CAP1 (Adenylyl cyclase-associated protein), Gallus gallus

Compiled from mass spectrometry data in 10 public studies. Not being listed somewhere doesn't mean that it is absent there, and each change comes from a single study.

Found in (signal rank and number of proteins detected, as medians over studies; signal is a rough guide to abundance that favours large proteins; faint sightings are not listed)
* bursa of Fabricius (Gallus gallus with Reticuloendotheliosis virus); #79 of 5600 (1 study)
* brain; #150 of 6300 (1 study)
* embryonic fibroblasts; #100 of 2300 (1 study)
* DT40 cells; #190 of 5100 (2 studies, 130 to 250)
* chondrogenic micromass culture; #470 of 5900 (1 study)
* liver; #610 of 3300 (2 studies, 570 to 660)
* midbrain; #920 of 5800 (1 study)
* skeletal muscle; #480 of 1000 (1 study)

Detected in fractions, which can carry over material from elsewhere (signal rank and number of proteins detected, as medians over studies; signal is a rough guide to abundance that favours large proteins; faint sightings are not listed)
* pectoralis major muscle, sarcoplasmic reticulum; #370 of 1700 (1 study)
* DT40 cells, chromatin; #1200 of 4200 (1 study)

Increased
* day 15 vs day 1 of chondrogenic culture — chondrogenic micromass cultures from chicken embryonic limb bud chondroprogenitor cells — 3.3-fold (n=3)
* day 6 vs day 1 of chondrogenic culture — chondrogenic micromass cultures from chicken embryonic limb bud chondroprogenitor cells — 2.5-fold (n=3)